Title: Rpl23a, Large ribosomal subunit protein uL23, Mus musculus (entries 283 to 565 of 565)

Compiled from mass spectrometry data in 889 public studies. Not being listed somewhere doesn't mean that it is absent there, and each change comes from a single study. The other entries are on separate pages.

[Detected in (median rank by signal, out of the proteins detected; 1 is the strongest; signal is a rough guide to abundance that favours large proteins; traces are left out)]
* aortic root — #520 of 2400 (1 study)
* naive CD4+ T cells — #510 of 2300 (2 studies, 240 to 780)
* colon (Mus musculus with Citrobacter rodentium) — #730 of 4700 (1 study)
* spleen T cells — #610 of 3300 (1 study)
* lymph node fibroblastic reticular cells — #560 of 2800 (1 study)
* cortex — #620 of 3400 (2 studies, 380 to 860)
* forebrain — #730 of 4700 (2 studies, 570 to 890)
* cochlea — #380 of 1300 (1 study)
* brain — #750 of 4700 (44 studies, middle half 590 to 1200)
* diaphragm — #860 of 6100 (1 study)
* 4-cell embryo — #500 of 2000 (3 studies, 460 to 760)
* TtT/GF cells — #490 of 2000 (1 study)
* lens fiber cells — #540 of 2300 (1 study)
* cortical cultures — #600 of 2700 (2 studies, 150 to 1000)
* nucleus accumbens — #700 of 3600 (2 studies, 590 to 800)
* 1-cell embryo — #530 of 2000 (2 studies, 470 to 600)
* heart — #720 of 3700 (30 studies, middle half 530 to 1000)
* heart left ventricle — #600 of 2500 (8 studies, middle half 460 to 660)
* cornea (Mus musculus with Homo sapiens) — #350 of 830 (1 study)
* heart endothelial cells — #350 of 820 (1 study)
* hippocampal graft (Homo sapiens with Mus musculus) — #1100 of 7600 (1 study)
* cerebral cortex — #840 of 4500 (15 studies, middle half 700 to 1300)
* metaphase II oocytes — #510 of 1600 (1 study)
* LLC cells — #930 of 5500 (1 study)
* synovial fluid — #560 of 2000 (1 study)
* hypothalamus — #800 of 3900 (9 studies, middle half 640 to 830)
* flexor digitorum brevis muscle — #530 of 1700 (1 study)
* B16 cells — #970 of 5600 (1 study)
* N9 microglia — #1100 of 6300 (1 study)
* dorsal root ganglion macrophages — #570 of 1900 (1 study)
* hippocampus — #860 of 4200 (42 studies, middle half 610 to 1200)
* NSC-34 cells — #1100 of 6300 (1 study)
* urine — #610 of 2000 (1 study)
* motor cortex — #620 of 2100 (1 study)
* ventral tegmental area — #790 of 3200 (1 study)
* muscle — #860 of 3500 (2 studies, 680 to 1000)
* cortico-hippocampal neurons — #950 of 3800 (1 study)
* peripheral nerve — #870 of 2900 (1 study)
* renal proximal tubule cells — #730 of 2000 (1 study)
* hippocampal slice culture — #680 of 1800 (1 study)
* skeletal muscle endothelial cells — #460 of 810 (1 study)
* aorta — #870 of 2800 (6 studies, 420 to 1200)
* alveolar type 2 cells — #1000 of 3700 (1 study)
* aortic arch — #750 of 1900 (2 studies, 470 to 1000)
* lung fibroblasts — #1400 of 7100 (1 study)
* trachea — #640 of 1300 (1 study)
* tendon — #970 of 3000 (2 studies, 600 to 1300)
* saliva — #950 of 2700 (1 study)
* intestinal smooth muscle — #570 of 960 (1 study)
* subcutaneous adipose tissue — #1500 of 6200 (2 studies, 780 to 2100)
* left atrium — #1400 of 5300 (2 studies, 560 to 2200)
* hepatocellular carcinoma tumor — #620 of 1100 (1 study)
* heart infarct border zone — #1000 of 2900 (1 study)
* cardiomyocytes — #830 of 1800 (3 studies, 670 to 1100)
* sperm — #1300 of 4200 (3 studies, 900 to 1500)
* cortical astrocytes — #1600 of 6500 (1 study)
* intestinal villus — #630 of 1000 (1 study)
* right atrium — #1500 of 5500 (2 studies, 650 to 2300)
* thalamus — #1900 of 8800 (1 study)
* 2-cell embryo — #870 of 1800 (2 studies, 710 to 1000)
* triceps brachii muscle — #950 of 2000 (1 study)
* cortical cultures (Mus musculus with Human alphaherpesvirus 1) — #1400 of 4100 (1 study)
* cerebrospinal fluid — #1100 of 2500 (2 studies, 1100 to 1200)
* mixed forebrain culture — #1300 of 3300 (1 study)
* liver endothelial cells — #1500 of 4100 (1 study)
* tibialis anterior muscle — #1100 of 2000 (3 studies, 590 to 1100)
* superior mesenteric artery — #1200 of 2400 (1 study)
* medial prefrontal cortex — #1400 of 2400 (1 study)
* corpus callosum — #2100 of 5100 (2 studies, 1600 to 2600)

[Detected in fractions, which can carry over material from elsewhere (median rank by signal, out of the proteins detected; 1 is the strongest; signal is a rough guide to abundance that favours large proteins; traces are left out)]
* stem cells, chromatin — #19 of 4300 (1 study)
* thymus, ribosomes — #6 of 230 (1 study)
* brain microvessels, microvascular fragments — #45 of 9100 (1 study)
* frontal cortex, synaptosomes — #29 of 3000 (1 study)
* bone marrow-derived dendritic cells, phagosomes — #27 of 2300 (1 study)
* neocortex, polysomes — #30 of 2000 (1 study)
* bone marrow, cytoplasm — #60 of 7300 (1 study)
* leptotene/zygotene spermatocytes, chromatin — #34 of 1700 (1 study)
* embryonic stem cells, acid-extracted histones — #29 of 1200 (1 study)
* embryonic tissues, ribosomes — #21 of 570 (1 study)
* B16-F10 cells, protein aggregates — #35 of 1400 (1 study)
* embryonic stem cells, mitotic chromosomes — #59 of 3100 (1 study)
* forebrain, ribosome-enriched fraction — #23 of 400 (1 study)
* cortical neuron soma, soma — #93 of 5800 (1 study)
* neocortex, 80S ribosomes — #58 of 2200 (1 study)
* MC3T3-E1 cells, matrix vesicles — #53 of 1600 (1 study)
* mesothelial cells, membranes — #100 of 6000 (1 study)
* liver, nuclear extract — #110 of 6500 (1 study)
* embryonic stem cells, ribosome-associated proteins — #42 of 730 (1 study)
* C2C12 cells, cytoplasm — #130 of 6900 (1 study)
* RAW264.7 cells, exosomes — #44 of 790 (1 study)
* macrophages, ribosomes — #65 of 1400 (1 study)
* pluripotent stem cells, chromatin — #140 of 5600 (1 study)
* iKras PDAC cells, OOPS organic phase — #96 of 2600 (1 study)
* small intestinal epithelial cells, cytosol — #140 of 4900 (1 study)
* testis, 80S ribosomes — #75 of 1400 (1 study)
* GT1-7 cells, light organelle pellet — #120 of 3500 (1 study)
* GT1-7 cells, mitochondria — #120 of 3400 (1 study)
* embryonic stem cells, ribosome pellet — #56 of 730 (1 study)
* mesothelial cells, cytosol — #140 of 4200 (1 study)
* small intestinal epithelial cells, membranes — #180 of 6400 (1 study)
* Neuro-2a cells, soluble fraction — #82 of 1300 (1 study)
* Neuro-2a cells, insoluble fraction — #66 of 800 (1 study)
* C2C12 cells, nucleus — #190 of 5800 (1 study)
* pachytene/diplotene/diakinesis spermatocytes, chromatin — #110 of 2000 (1 study)
* embryonic stem cells, cytosol — #160 of 3300 (1 study)
* cytotoxic T cells, culture medium — #88 of 1000 (1 study)
* brain, pericentric heterochromatin — #150 of 2800 (1 study)
* J774 macrophages, light membranes — #160 of 3100 (1 study)
* kidney, nuclear extract — #240 of 7200 (1 study)
* embryonic stem cells, nucleus — #210 of 5400 (2 studies, 14 to 410)
* bone marrow, membranes — #300 of 8500 (1 study)
* RAW264.7 cells, extracellular vesicles — #99 of 930 (1 study)
* liver, nucleus — #180 of 2800 (1 study)
* hepatic stellate cells, cytosol — #200 of 3100 (1 study)
* brain, ribosomes — #67 of 340 (1 study)
* primary hepatocytes, culture medium — #200 of 2900 (1 study)
* heart, decellularized extracellular matrix — #190 of 2600 (1 study)
* liver, pericentric heterochromatin — #170 of 2100 (1 study)
* pancreas, extracellular matrix-enriched fraction — #130 of 1200 (1 study)
* liver, ribosomes — #63 of 280 (1 study)
* iKras PDAC cells, RNA-bound proteins (OOPS interface) — #180 of 2200 (1 study)
* cerebral cortex, cytosol — #360 of 8200 (1 study)
* brain, nucleus — #220 of 3100 (1 study)
* embryonic fibroblasts, chromatin gradient fraction 3 — #130 of 990 (1 study)
* kidney, ribosomes — #73 of 310 (1 study)
* brown adipocytes, mitochondria — #240 of 3200 (1 study)
* splenic dendritic cells, intracellular compartment — #160 of 1500 (1 study)
* E0771 LM2 cells, plasma membrane — #250 of 3300 (1 study)
* lung, nuclear extract — #370 of 7400 (1 study)
* pancreatic ductal adenocarcinoma cells, integrin adhesion complexes — #92 of 420 (1 study)
* dermal fibroblasts, extracellular matrix — #72 of 250 (1 study)
* induced regulatory T cells, cell surface — #220 of 2400 (1 study)
* embryonic stem cells, chromatin — #270 of 3400 (6 studies, 67 to 650)
* liver, membranes — #280 of 3500 (1 study)
* MH-S cells, extracellular vesicles — #320 of 4300 (1 study)
* inferior colliculus, synaptosome-enriched P2 fraction — #360 of 4700 (1 study)
* hepatic stellate cells, membranes — #330 of 3900 (1 study)
* hippocampus, cytosol — #480 of 7800 (1 study)
* tail tendon, high salt/SDS extract — #190 of 1100 (1 study)
* embryonic fibroblasts, membranes — #350 of 3700 (1 study)
* embryonic fibroblasts, chromatin gradient fraction 2 — #260 of 1900 (1 study)
* B16-F10 cells, extracellular vesicles — #210 of 1300 (1 study)
* dental epithelium, nucleus — #260 of 2000 (1 study)
* primary hepatocytes, insoluble fraction — #280 of 2200 (1 study)
* liver, mitochondria — #280 of 2200 (5 studies, 150 to 420)
* liver, post-nuclear supernatant — #420 of 3800 (1 study)
* retina photoreceptor segments, photoreceptor segments — #380 of 3000 (1 study)
* epiblast stem cells, chromatin — #440 of 4000 (1 study)
* skeletal muscle, insoluble fraction — #300 of 1800 (1 study)
* embryonic fibroblasts, chromatin gradient fraction 4 — #310 of 1900 (1 study)
* bone marrow neutrophils, neutrophil extracellular traps — #510 of 4600 (1 study)
* C2C12 myotubes, culture medium — #270 of 1200 (1 study)
* retina outer nuclear layer, outer nuclear layer — #430 of 3200 (1 study)
* early differentiated embryonic stem cells, chromatin — #500 of 4200 (1 study)
* heart left ventricle, soluble fraction — #490 of 3800 (1 study)
* 4T1 cells, extracellular vesicles — #260 of 1100 (1 study)
* gastrocnemius muscle, soluble fraction — #530 of 4300 (1 study)
* embryonic stem cells, nuclear extract — #470 of 3200 (2 studies, 410 to 520)
* liver, cytoplasm — #680 of 6600 (1 study)
* cerebral cortex, synaptosomes — #760 of 8100 (1 study)
* tail tendon, soluble fraction — #430 of 2600 (1 study)
* hippocampus, soluble fraction — #330 of 1500 (1 study)
* Engelbreth-Holm-Swarm sarcoma, extracellular matrix — #350 of 1600 (1 study)
* cortical neuron neurites, neurites — #600 of 4500 (1 study)
* brown adipose tissue, mitochondria — #610 of 4300 (1 study)
* spinal cord, insoluble fraction — #590 of 3800 (1 study)
* T-cell blasts, exosomes — #540 of 3100 (1 study)
* brain, extracellular vesicles — #470 of 2300 (2 studies, 140 to 790)
* gonadal white adipocytes, culture medium — #820 of 6900 (1 study)
* intestinal organoids, mitochondria — #530 of 2700 (1 study)
* cancer-associated fibroblasts, culture medium — #620 of 3400 (1 study)
* T-cell blasts, T-cell immunological synaptosomes — #610 of 3300 (1 study)
* bone marrow neutrophils, neutrophil extracellular traps (Mus musculus with SFTS virus) — #690 of 4200 (1 study)
* spleen, integral membranes — #520 of 2200 (1 study)
* primary myoblasts, cytoplasm — #710 of 3800 (1 study)
* cortical cultures, culture medium — #590 of 2500 (1 study)
* retina, membranes — #770 of 4200 (1 study)
* lung, insoluble fraction — #530 of 2000 (1 study)
* heart, mitochondria — #600 of 2500 (2 studies, 430 to 770)
* MC38 cells, culture medium — #500 of 1800 (1 study)
* lung, soluble fraction — #540 of 1900 (1 study)
* embryonic fibroblasts, cytoplasm — #560 of 2000 (1 study)
* cortical neurons, membranes — #550 of 1900 (1 study)
* hippocampus, synaptosomes — #690 of 3100 (3 studies, 180 to 750)
* cerebral cortex, synaptoneurosomes — #600 of 2300 (1 study)
* astrocytes, culture medium — #740 of 3400 (1 study)
* skeletal muscle, soluble fraction — #720 of 3100 (1 study)
* cortical cultures, culture medium (Mus musculus with Human alphaherpesvirus 1) — #670 of 2600 (1 study)
* heart, membranes — #900 of 3800 (2 studies, 580 to 1200)
* hippocampus, P2 membrane fraction — #830 of 2900 (1 study)
* 9091 pancreatic cancer cells, culture medium — #820 of 2700 (1 study)
* brain and spinal cord, myelin — #1100 of 4400 (1 study)
* brain endothelial cells, extracellular vesicles — #1300 of 4900 (1 study)
* striatum, synaptosomes — #2200 of 7800 (1 study)

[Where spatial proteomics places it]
* ribosome — kidney, liver, tibialis anterior muscle

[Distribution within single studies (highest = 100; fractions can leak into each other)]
* blastocyst 100, morula 59, germinal vesicle oocytes 19, 1-cell embryo 15, down to 2-cell embryo 7
* liver 100, spleen 69, telencephalon 55, kidney 51, down to cerebellum 38
* intestinal crypt (Paneth cell-enriched) 100, intestinal smooth muscle 19, intestinal villus 15
* thymus 100, spleen 76, lung 22, kidney 5
* blastocyst 100, morula 55, 8-cell embryo 33, MII oocytes 24, down to late 2-cell embryo 18
* skeletal muscle 100, muscle-tendon junction 86, tendon 27
* liver 100, kidney 56, brain 36
* bone marrow 100, spleen 87, liver 68, large intestine 56, down to kidney 25
* paw skin 100, dorsal root ganglion 89, sciatic nerve 37, dorsal spinal cord 30
* fractions of 4T1 cells: 2800 g pellet 100, large extracellular vesicles 44, small extracellular vesicles 31, blebbisomes 8, down to motile vesicles 3

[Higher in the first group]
* mouse oocytes and preimplantation embryos | 8-cell embryo vs 4-cell embryo | 1.7-fold (n=3)
* aorta arch of adult male Ldlr-/- mice | high-fat diet vs normal chow diet | 1.6-fold (n=5)
* aorta segments of adult male Ldlr-/- mice | angiotensin II infusion vs saline | 1.8-fold (n=48)
* primary B cells from mouse lymph nodes, activated in culture | LPS + IL-4 stimulation vs naive | 2.1-fold (n=3)
* primary B cells from mouse lymph nodes | activated vs naive | 4-fold (n=3)
* CD19+ B cells sorted from lymph nodes of adult C57BL/6 mice | LPS and IL-4 (24 h) vs naive | 2.5-fold (n=3)
* B cells purified from lymph nodes of adult C57BL/6 mice | anti-CD40 (40 h) vs naive | 1.7-fold (n=3)
* B cells purified from lymph nodes of adult C57BL/6 mice | anti-CD40 + IL-4 (40 h) vs naive | 1.8-fold (n=3)
* B cells purified from lymph nodes of adult C57BL/6 mice | anti-IgM (40 h) vs naive | 2.7-fold (n=3)
* B cells purified from lymph nodes of adult C57BL/6 mice | anti-IgM + anti-CD40 (40 h) vs naive | 2.7-fold (n=3); this study has 2 more such comparisons
* blastocysts from C57BL/6J female x PWK/PhJ male mice, cultured in vitro from 8-cell embryos vs full-grown oocytes of C57BL/6J female mice | blastocyst vs full-grown oocyte | 4.2-fold (n=2)
* flow-sorted bone marrow neutrophils of adult mice | Candida albicans infection (5 days) vs PBS injection | 1.9-fold (n=3)
* naive CD4 T cells sorted from lymph nodes of mice | 24 h anti-CD3/CD28 activation vs resting, wild type | 1.8-fold (n=3)
* cerebellum of adult mice | insulin glargine vs vehicle, in Atm knockout | 1.6-fold (n=3)
* decellularized extracellular matrix of colon from mice | DSS colitis day 80 vs healthy | 2.5-fold (n=5)
* ribosome-associated proteins enriched by RAPIDASH from mouse E14 embryonic stem cells vs ribosome-containing sucrose cushion pellet from mouse E14 embryonic stem cells | RAPIDASH eluate vs sucrose cushion pellet | 1.3-fold (n=3)
* heart tissue of mice | heterozygous Chchd10 mutant knock-in vs wild type | 1.5-fold (n=4)
* immortalized mouse macrophages (wild type) | LPS (6 h) vs untreated | 2-fold (n=3)
* immortalized mouse macrophages (wild type) | LPS (24 h) vs untreated | 1.7-fold (n=3)
* immortalized mouse macrophages with CRISPR MARCKS knockout | LPS (6 h) vs untreated, in MARCKS knockout cells | 2.6-fold (n=3)
* immortalized mouse macrophages with CRISPR MARCKS knockout | LPS (24 h) vs untreated, in MARCKS knockout cells | 2.2-fold (n=3)
* mitochondria isolated from liver of adult C3H/HeJ mice | DEN-induced tumor vs nontumor tissue of DEN-treated mice | 1.5-fold (n=9)
* liver of BALB/c nude mice | SEKI melanoma xenograft cachexia vs tumour-free controls, females | 1.4-fold (n=2)
* cultured primary mouse mast cells | IL-4 and IL-33 vs untreated | 1.6-fold (n=4)
* cultured primary mouse mast cells | IgE, IL-4 and IL-33 vs untreated | 1.7-fold (n=4)
* CD11b-positive microglia isolated from cerebrum of mice | APP NL-G-F knock-in vs wild type, 12 months old | 1.6-fold (n=3)
* oocyte-like cells (mini-oocytes) induced in culture from mouse embryonic stem cells vs fully grown oocytes collected from ovaries of mice | 4F mini-oocytes (day 21) vs in vivo fully grown oocytes | 1.6-fold (n=3)
* mouse oocytes and pre-implantation embryos, zona pellucida removed | morula vs 8-cell embryo | 5.4-fold (n=2)
* mouse oocytes and preimplantation embryos | morula vs 8-cell embryo | 1.6-fold (n=3)
* naive CD4+ T cells purified from spleens of mice | 24 h activation with anti-CD3/CD28 vs resting, young mice | 1.9-fold (n=3)
* mouse NIH/3T3 fibroblasts | cycloheximide vs control | 1.7-fold (n=4)
* serum-free conditioned medium of mouse RAW264.7 macrophage cells | DMXAA (4 h) vs DMSO | 1.8-fold (n=3)
* phagosomes isolated from RAW264.7 mouse macrophages | IFN-γ activation vs resting | 1.6-fold (n=3)
* right ventricle of mice | Pkp2 conditional knockout vs control | 1.5-fold (n=5)
* superior mesenteric artery of 14-week-old mice | smooth muscle-specific LRP1 knockout vs wild type | 2.3-fold (n=4)
* tears of adult female mice | corneal abrasion (18 h) vs basal, in Pax6+/+ mice | 1.5-fold (n=5)

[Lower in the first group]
* conditioned medium of lethally irradiated mouse 3T3-J2 fibroblast feeder cells | low-quality vs standard-quality feeder layer, medium at 6 h | 4.7-fold (n=3)
* brain of C57BL/6J mice | 4 weeks vs 1 week of age | 1.8-fold (n=9)
* bronchoalveolar lavage fluid of mice | LPS (48 h) vs unchallenged, wild type mice | 2.5-fold
* bronchoalveolar lavage fluid of mice | LPS (48 h) vs unchallenged, mannose receptor knockout mice | 3.3-fold
* cultured mouse cells with mutant ZNG1 vs cultured mouse cells with wild-type ZNG1 | ZNG1 mutant vs wild type, both with Beng50 | 1.9-fold (n=4)
* chromatin purified by SPACE from 46C mouse embryonic stem cells | 2i + LIF medium vs serum + LIF medium | 1.9-fold (n=2)
* neutrophils differentiated from mouse Hoxb8 cells for 4 days vs mouse Hoxb8 cell-derived progenitors, before differentiation | day 4 neutrophils vs day 0 progenitors, control cells | 3.3-fold (n=3)
* kidney of adult mice | high-fat diet vs standard diet, in wild-type mice | 1.8-fold (n=4)
* whole lenses of postnatal day 1 C57BL/6J mice | K6W-Ub transgenic vs wild type, at postnatal day 1 | 1.4-fold (n=3)
* liver of mice | high-fat diet vs normal chow diet | 1.7-fold (n=8)
* matrix vesicles isolated from extracellular matrix of MC3T3-E1 mouse osteoblast cultures | day 21 vs day 7 of osteogenic differentiation | 5.9-fold (n=3)
* SILAC heavy-labelled mouse MIN6 insulinoma cells | lean-mouse adipocyte EVs (SEC) vs vehicle | 1.5-fold (n=4)
* neocortex lysate of CD-1 mice | E15.5 vs E14 | 1.6-fold (n=3)
* back skin of mice | old vs young | 1.6-fold (n=4)

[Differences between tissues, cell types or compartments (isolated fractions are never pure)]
* extracellular vesicles from mouse 4T1 breast cancer cells | MoVes vs small EVs | 8.1-fold lower (n=3)
* extracellular vesicles from mouse 4T1 breast cancer cells | MoVes vs large EVs | 15-fold lower (n=3)
* Mus musculus brain | MDVs vs parental mitochondria, PINK1 wild-type | 11-fold higher (n=3)
* Mus musculus | isolated brain endothelial cells vs full brain tissue | 2.5-fold higher (n=4)
* Mus musculus | GFP-positive interneurons vs GFP-negative cells, both from sham mice | 1.5-fold higher (n=6)
* Mus musculus | dorsal spinal cord vs dorsal root ganglia | 2.9-fold lower (n=6)
* laser-capture microdissected regions of mouse small intestine | crypt region (Paneth cell-enriched) vs villi | 5.8-fold higher (n=3)
* laser-capture microdissected regions of mouse small intestine | crypt region (Paneth cell-enriched) vs smooth muscle | 5.2-fold higher (n=3)
* Mus musculus | kidney vs brain | 1.5-fold higher (n=2)
* Mus musculus nuclear extract | kidney vs liver, ZT4 | 2.2-fold lower (n=3)
* Mus musculus nuclear extract | kidney vs liver, ZT7 | 2.9-fold lower (n=3)
* Mus musculus nuclear extract | kidney vs liver, ZT10 | 2.8-fold lower (n=3)
* Mus musculus | liver vs kidney | 1.9-fold higher (n=4)
* Mus musculus | liver vs brain | 2.8-fold higher (n=2)
* Mus musculus | lung vs kidney | 3.9-fold higher (n=3)
* Mus musculus nuclear extract | lung vs liver, ZT7 | 4.7-fold lower (n=3)
* Mus musculus nuclear extract | lung vs liver, ZT10 | 3.1-fold lower (n=3)
* mouse neural stem cells | nucleus vs cytosol | 2.1-fold lower (n=4)
* Mus musculus | sorted mast cells vs total peritoneal exudate cells | 3.2-fold lower (n=6)
* Mus musculus T-cell blasts | TIS vs parental cell lysate | 3.2-fold lower (n=3)
* Mus musculus T-cell blasts | exosomes vs parental cell lysate | 2-fold lower (n=3)
* Mus musculus T-cell blasts | TIS vs parental cell lysate | 2.6-fold lower (n=3)
* Mus musculus T-cell blasts | exosomes vs parental cell lysate | 2.7-fold lower (n=3)
* Mus musculus | telencephalon vs cerebellum | 1.4-fold higher (n=4)
* soleus muscle of mice, dissected into parts | tendon vs central muscle | 3.4-fold lower (n=4)
* soleus muscle of mice, dissected into parts | tendon vs muscle-tendon junction | 3.1-fold lower (n=4)

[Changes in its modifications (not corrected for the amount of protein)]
* S43 phosphorylation (P62751): mouse Ba/F3 pro-B cells expressing JAK2 | EPO vs untreated, wild-type JAK2 | 3.9-fold higher (n=4)
* S43 phosphorylation (P62751): mouse Ba/F3 pro-B cells expressing JAK2 | ruxolitinib and EPO vs EPO alone, wild-type JAK2 | 1.5-fold lower (n=4)